Title: Protein abundance in human 22Rv1 prostate cancer cells, control and THEM6 knockout combined (1 to 489 of 7348)

22Rv1 is a human prostate carcinoma cell line often used as a model of castration-resistant prostate cancer, the form of the disease that progresses despite androgen-deprivation therapy. Whole-cell lysates were taken from control cells and from cells in which THEM6 was deleted by CRISPR, and these were pooled here. THEM6 is a thioesterase-superfamily protein at the endoplasmic reticulum membrane that helps maintain cellular ether lipid levels.

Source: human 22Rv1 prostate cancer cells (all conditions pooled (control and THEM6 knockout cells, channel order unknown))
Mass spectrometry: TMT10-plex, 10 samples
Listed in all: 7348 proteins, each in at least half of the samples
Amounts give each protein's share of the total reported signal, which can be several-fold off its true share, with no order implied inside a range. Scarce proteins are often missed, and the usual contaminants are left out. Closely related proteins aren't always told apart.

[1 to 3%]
GAPDH; H4C1; HSP90B1.

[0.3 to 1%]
ACLY; ALDOA; CALR; CANX; EEF1A1P5/EEF1A1; EEF2; ENO1; FASN; H1-5; HSP90AB1; HSPA5; HSPA8; HSPA9; HSPB1; HSPD1; HYOU1; KRT8; MAP1B; MYH9; NCL; NPM1; P4HB; PDIA3.
PDIA4; PDIA6; PPIA; PRDX1; PRDX2; PRKDC; RPL13; TPI1; VCP; YWHAZ.

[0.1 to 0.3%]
AARS1; ACO2; ACTN4; AHNAK; ALDH3A2; ANXA5; APRT; ATP5F1B; CALM3/CALM2/CALM1; CAND1; CBX3; CCT2; CCT3; CCT4; CCT6A; CCT7; CCT8; CFL1; CKAP4; CKB; CLIP1; CLTC; CTNNA1; DDX5.
DSP; DYNC1H1; EEF1G; EIF3A; EIF4B; EIF5A/EIF5AL1; EPRS1; EZR; FH; FKBP4; GCN1; GPI; GSR; H2AZ2/H2AZ1; HDGF; HMGB1; HMGN2; HNRNPA0; HNRNPA2B1; HNRNPAB; HNRNPC; HNRNPM; HSP90AA1; HSPA1B/HSPA1A.
HSPA4; HSPE1; KRT18; KRT19; LDHA; LDHB; LMNB1; LMNB2; LRPPRC; LXN; MATR3; MDH2; MYH14; NARS1; NASP; PA2G4; PABPC1/PABPC3; PAICS; PARK7; PARP1; PEBP1; PGD; PGK1; PHB1.
PHB2; PPIB; PRDX6; PRKCSH; PRPF8; PSMD2; RACK1; RPL11; RPL12; RPL13A; RPL23; RPL23A; RPL3; RPL4; RPL6; RPLP0/RPLP0P6; RPLP2; RPN1; RPS11; RPS13; RPS18; RPS19; RPS2; RPS3.
RPS3A; RPS4X; RPS6; RPS9; S100A13; SFN; SFPQ; SHMT2; SND1; SOD1; SRSF3; STIP1; TAGLN2; TALDO1; TBCA; TKT; TPR; TUFM; UBA1; USP14; VCL; VDAC1; XRCC5; XRCC6.
YARS1; YWHAE; YWHAG.

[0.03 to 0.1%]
ACACA; ACAT1; ACAT2; ADAR; AFG3L2; AHCY; AHSA1; AIFM1; AIMP1; ALDH18A1; ANP32A; ANXA6; AP1G1; ARCN1; ARFGEF1; ARPC4; ASNS; ATIC; ATP1A1; ATP2A2.
ATP5IF1; ATP5ME; ATP5PD; ATP5PO; ATP6V1E1; BASP1; BAZ1B; BCAP31; BZW2; C1QBP; CACYBP; CAD; CAPZB; CBX5; CCAR2; CCT5; CD2AP; CDC5L; CDV3; CGN.
CHD4; CKAP5; CKMT1A; CLIC1; CLTA; CLTB; CNDP2; CNOT1; COMT; COPA; COPB1; COPB2; COPG1; COX5B; CS; CSDE1; CSE1L; CSTB; CTSD; CTTN.
DARS1; DDB1; DDOST; DDX1; DDX21; DDX23; DDX46; DEK; DHX15; DHX9; DLD; DLST; DNAJA2; DNAJB11; DNAJC3; DNPH1; DPP3; ECH1; ECHS1; EDF1.
EEA1; EEF1B2; EGFR; EIF2S1; EIF2S3/EIF2S3B; EIF3B; EIF3C/EIF3CL; EIF3G; EIF3I; EIF3L; EIF4A1; EIF4A3; EIF4G2; EIF5B; EPPK1; ERP29; ERP44; ESYT1; ETFB; FBL.
FDPS; FKBP5; FLNA; FUBP1; GALNT2; GARS1; GART; GDI2; GGCT; GMPS; GOLGA3; GOT1; GSPT1/GSPT2; GSS; GTF2I; H1-10; H3C1/H3C15/H3-4/…; HADHA; HADHB; HARS1.
HDLBP; HEATR1; HMGN1; HNRNPA1; HNRNPDL; HNRNPF; HNRNPL; HNRNPR; HNRNPUL1; HP1BP3; HSD17B4; HSPA4L; HSPH1; HUWE1; IARS1; IDH1; ILF2; IMPDH2; IQGAP1; KHSRP.
KIF5B; KPNB1; KTN1; LARP1; LBR; LETM1; LONP1; LRRC47; LRRC59; MACROH2A1; MAGED2; MANF; MAP7; MARCKS; MCM2; MCM3; MCM4; MCM6; MCM7; MDC1.
MDH1; MDN1; MIA3; MTA2; MTDH; MTHFD1; MYBBP1A; MYDGF; MYL12A/MYL12B/MYL9; MYO1C; MYO6; NAA15; NAMPT; NME2; NONO; NOP56; NPEPPS; NSF; NUCKS1; NUDC.
NUP210; OSBP; PBK; PCNA; PDAP1; PDCD6IP; PEA15; PFDN2; PFDN6; PFKM; PFN1; PGAM5; PHGDH; PHLDA2; PKP3; PNN; PNPT1; PPA1; PPM1G; PRDX3.
PRMT1; PRRC2C; PSAT1; PSIP1; PSMA3; PSMA7; PSMC2; PSMC6; PSMD1; PSMD11; PSMD12; PSMD13; PSMD6; PSME1; PSME2; PTBP1; RAB11B/RAB11A; RAB7A; RAD23B; RALY.
RAN; RANGAP1; RARS1; RBM25; RBMX; RNPEP; RPA1; RPL10/RPL10L; RPL10A; RPL15; RPL17; RPL18; RPL18A; RPL19; RPL21; RPL24; RPL26; RPL27; RPL31; RPL34.
RPL35; RPL35A; RPL5; RPL7; RPL7A; RPL8; RPL9; RPS10; RPS16; RPS17; RPS24; RPS25; RPS28; RPS7; RPS8; RPSA; RRBP1; RRM1; RSL1D1; RUVBL1.
RUVBL2; SAE1; SARS1; SBDS; SCP2; SCRIB; SEC16A; SEPTIN9; SF3B1; SF3B2; SF3B3; SHTN1; SLC25A3; SLC25A5; SMARCA5; SMARCC2; SMC1A; SMC2; SMC3; SMC4.
SMCHD1; SNRNP200; SNRNP70; SRRM2; SRRT; SRSF1; SRSF6; SRSF9; SSB; SSBP1; SSRP1; STMN1; STRAP; SUCLG2; SUPT16H; TARS1; TCOF1; TCP1; TECR; TFG.
TFRC; THRAP3; TIMM44; TLN1; TMED10; TMSB10/TMSB4X; TNKS1BP1; TOMM70; TOP1; TOP2B; TRAP1; TRIM28; TUBB; TXN; TXNDC5; U2SURP; UBE2L3/UBE2L5; UBE2N/UBE2NL; UBR4; UFL1.
UGDH; UQCRB; UQCRC2; UQCRFS1/UQCRFS1P1; USP5; VARS1; VDAC2; VGF; WARS1; YWHAQ.

Endoplasmic reticulum chaperones and folding enzymes rank unusually high, including endoplasmin, BiP, calreticulin and several protein disulfide-isomerases. Lipogenic enzymes such as ATP-citrate synthase and fatty acid synthase are also among the more abundant proteins, alongside the usual glycolytic enzymes and histones. Because control and knockout cells are combined, this list describes the cell line as a whole and not the effect of losing THEM6.